# Cation-exchange-extracted dissolved metabolites in Station ALOHA seawater by reversed-phase LC-MS

Filtered seawater from 15 m depth at Station ALOHA, in the oligotrophic North Pacific Subtropical Gyre, was acidified and passed through a strong cation-exchange resin that captures positively charged and zwitterionic molecules. The ammonia eluate was analysed by reversed-phase LC-MS in positive mode.

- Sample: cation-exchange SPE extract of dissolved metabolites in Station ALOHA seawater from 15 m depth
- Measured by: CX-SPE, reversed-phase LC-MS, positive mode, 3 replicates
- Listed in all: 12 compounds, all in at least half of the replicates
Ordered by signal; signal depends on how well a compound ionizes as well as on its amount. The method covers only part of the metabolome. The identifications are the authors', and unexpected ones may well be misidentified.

Betaine; Phenylalanine; Tyrosine; CAR 2:0; Vitamin B6; Choline; Pantothenic acid; Xanthine; Decarboxylated S-adenosylmethionine; Desthiobiotin; N-Butyryl-L-homoserine lactone; S-Adenosylmethionine.

Beyond glycine betaine and the aromatic amino acids, several B-vitamin-related compounds appear: vitamin B6, pantothenic acid and the biotin precursor desthiobiotin. Such vitamins and precursors can be exchanged between marine microbes, including those that cannot make them. N-butyryl-homoserine lactone is a bacterial quorum-sensing signal.